ubiquitin carboxyl-terminal hydrolase 5 isoform X3 (XP_001925819.3), Sus scrofa

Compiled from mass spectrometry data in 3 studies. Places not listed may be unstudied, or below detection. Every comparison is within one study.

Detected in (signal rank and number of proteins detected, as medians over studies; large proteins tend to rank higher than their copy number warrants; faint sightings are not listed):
- skeletal muscle	rank 520 of 1800 (2 studies, 510 to 530)
- muscle satellite cells	rank 650 of 2700 (1 study)
- skeletal muscle (thigh)	rank 580 of 1700 (1 study)
- skeletal muscle (upper arm)	rank 570 of 1600 (1 study)
- biceps femoris muscle	rank 470 of 910 (1 study)
- heart	rank 650 of 1700 (1 study)
- triceps brachii muscle	rank 490 of 950 (1 study)